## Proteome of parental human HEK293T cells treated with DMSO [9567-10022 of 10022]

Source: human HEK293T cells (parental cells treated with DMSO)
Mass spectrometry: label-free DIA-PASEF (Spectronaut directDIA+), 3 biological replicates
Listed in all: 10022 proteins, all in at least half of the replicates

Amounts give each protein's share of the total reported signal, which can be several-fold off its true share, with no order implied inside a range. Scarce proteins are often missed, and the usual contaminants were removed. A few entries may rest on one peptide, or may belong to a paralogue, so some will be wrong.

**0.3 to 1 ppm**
ABCB11; ABHD14A; ABHD17C; ABHD2; ACE; ACP3; ADAP1; ADGRG6; ADPRM; ADRB2; ADSS1; AK5; AKIP1; AKR1C3; ALDH1A3; ALPK1; ANK1; ANKRA2; ANKRD34A; ANKRD9; APBB2; AR; ARAP2; ARAP3; ARHGAP31; ARHGEF25; ARHGEF28; ARMCX2; ARNT2.
ATG4D; ATP6V1G3; BAHCC1; BATF3; BEND4; BEND7; BICRAL; BLTP1; BMP2; BNC2; BTN2A2; C11orf96; C12orf57; C12orf60; C14orf93; C1orf21; C1QL1; C1QTNF3; C2orf42; CABYR; CALHM5; CAMTA2; CARD10; CCN1; CCT6B; CD164; CDA; CDC14B; CDK20.
CDKL1; CDKN1A; CDKN1B; CDKN2AIPNL; CDYL2; CEBPD; CENPW; CEP70; CGNL1; CHN2; CHST3; CILK1; CIPC; CLEC11A; CLU; CMTM4; CPB2; CR2; CSRNP2; CST6; CUL9; CXCR4; CXXC5; DCAF17; DDX60; DGKD; DISC1; DISP1; DNAAF4.
DNAJC28; DZIP1L; EDIL3; EFHC1; EHBP1L1; ELL2; ELOF1; EMILIN2; ENC1; ENDOV; ENPP5; ENTPD4; EPHA6; EPHB1; ETFBKMT; EYA1; FABP6; FAM124A; FAM83B; FAM83G; FAS; FBXO34; FBXW7; FERMT3; FOLH1B; FOXO4; FRAT2; FRMD4B; FUOM.
FZD3; FZD5; GALNT18; GBX2; GLS2; GPC5; GRHL1; GTDC1; H2AC4/H2AC25/H2AC6; HARBI1; HEG1; HINFP; HOXB13; HOXC8; HOXD8; HS6ST1; HTD2; IFI16; IFI35; IL18; IL27RA; ING1; ING2; INPP5E; INSIG2; ISG15; ITGA8; ITPRIPL2; JMJD8.
KCNK1; KCNQ5; KCTD13; KIAA0040; KIAA1328; KIF17; KIF21B; KIF24; KIFC3; KIT; KLHL2; KLHL24; KMT2E; LHPP; LHX8; LIMS3/LIMS4; LINS1; LOXL2; LPAR3; LRP12; LRRC34; LRRC58; LRRTM4; LTBP3; MAGEA10; MAGEA4; MAGEC1; MAGEC2; MAP6D1.
MBD5; MCF2L; MCOLN1; MDFIC; MDM1; MDM2; MDM4; MED11; MED31; MFSD14A; MIPOL1; MOB1A; MOB3B; MPPE1; MRAS; MREG; MROH1; MRPL52; MSANTD3; MTF1; MYCN; NAA60; NAP1L3; NAV2; NDUFB2; NEB; NHS; NICN1; NMI.
NMNAT3; NPDC1; NPL; NPTX2; NR3C2; NR6A1; NRBP2; NRIP3; NRSN2; OCC1; OLIG2/OLIG3/OLIG1; PAIP2; PALB2; PAQR7; PCNX1; PCOLCE2; PCYT1B; PDE3A; PDE7A; PHF20; PIK3CD; PIK3IP1; PKIG; PLAGL1; PLEKHB1; PLPPR2; PNMA3; PNPLA3; PPP1R3B.
PRAG1; PRODH; PRRT4; PRSS23; PTPN6; PWWP2B; RAB11FIP3; RAB11FIP4; RAB5IF; RAC2; RASA3; RBM24; RBMS3; RCBTB2; RECK; RELB; REPS2; RERG; REXO5; RFFL; RGCC; RHOQ; RHPN2; RIN3; RNASE4; RNFT2; ROBO2; RORB; RPS6KA2.
RYK; SBNO2; SDC3; SEMA7A; SETD9; SGMS2; SHROOM2; SLC27A1; SLC2A4RG; SLC2A6; SLC35A5; SLC35G1; SLC36A4; SLFN5; SLX4IP; SMOX; SOCS2; SOWAHA; SPIN3; SPRING1; SPRY2; SPRY3; SPRY4; SSNA1; ST13P4; ST6GAL1; ST8SIA4; STK40; STX1A.
SULF1; SULT1A3/SULT1A4; SYN1; SYS1; SYTL5; TAF13; TBC1D14; TBC1D19; TBC1D2; TBC1D8; TCTN1; TCTN2; TET3; TEX9; TFAP2C; THAP10; THAP9; TIMM10B; TIMP2; TMCO3; TMEM127; TMEM134; TMEM145; TMEM14B; TMEM38A; TMEM47; TMTC2; TNXB; TRAPPC14.
TRAPPC6A; TRBV11-1; TRIM36; TRIM8; TSPAN10; TSPAN5; TTLL7; UBASH3A; UBE2L6; UCP2; UGT3A2; UHMK1; UPF3A; USP18; VCAM1; VCF1; WHRN; WIPI1; YBX2; ZBED3; ZBTB17; ZBTB22; ZBTB38; ZBTB8A; ZC3H12A; ZC3H6; ZDHHC16; ZMAT3; ZNF124.
ZNF134; ZNF213; ZNF227; ZNF260; ZNF264; ZNF274; ZNF343; ZNF407; ZNF419; ZNF420; ZNF500; ZNF532; ZNF567; ZNF570; ZNF680; ZNF692; ZNF697; ZNF714; ZNF827; ZSCAN20; ZSCAN5A; ZSCAN9; ZSWIM9.

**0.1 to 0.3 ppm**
ABLIM2; ACTN3; ADAMTS15; AVPI1; BMPR1B; BSN; C11orf24; C22orf39; C6orf136; CCN2; CEP57L1; CHRDL1; CLIP4; CRACDL; CSDC2; CTSO; DDR1; DGKI; DYNC1I1; E2F2; EOMES.
FAAH2; FOSL2; FSIP1; GALNTL6; GNG4; GPR141; HLA-DRA/HLA-DQA2; HOXB4; HOXC6; IFT20; JCHAIN; MAFF; MAGEA12; MAN1C1; MAST4; MATN3; MICB; MISP3; MT1X; MT2A; MVP.
NKX2-8; OAZ1; OCA2; PCNX4; PDGFC; PELI3; PKLR; PLPP7; PREX2; PSTK; PTPN4; PTPRZ1; RAB27B; RMND5B; RNF19B; SAMD12; SCOC; SHLD1; SLC25A42; SLC41A2; TCFL5.
TGFB1I1; TMEM14A; TNFRSF19; TUG1; UNC13A; USP35; VEGFA; VIPR1; WSB2; ZBTB42; ZG16B; ZNF200; ZNF324B; ZNF468; ZNF678; ZNF76; ZNF77.

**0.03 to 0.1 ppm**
FRY; PLAUR; PPARD; SP8; SPINT1.